# Uncharacterized protein (PF3D7_1143700), Plasmodium falciparum

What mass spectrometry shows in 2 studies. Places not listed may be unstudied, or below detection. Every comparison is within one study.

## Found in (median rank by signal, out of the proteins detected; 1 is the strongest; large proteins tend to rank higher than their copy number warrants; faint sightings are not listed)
stage V gametocytes; rank 970 of 2300 (1 study)

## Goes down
Plasmodium falciparum parasites in cultured human red blood cells, whole cell lysate; GID1 knockout vs wild type: 1.6× (n=5)
Plasmodium falciparum IGP2 gametocytes in cultured human red blood cells; DPL deletion vs wild type, day 6: 2× (n=4)
Plasmodium falciparum IGP2 gametocytes in cultured human red blood cells; DPL deletion vs wild type, day 9: 5.2× (n=4)
Plasmodium falciparum IGP2 gametocytes in cultured human red blood cells; DPL deletion vs wild type, day 12: 8.3× (n=4)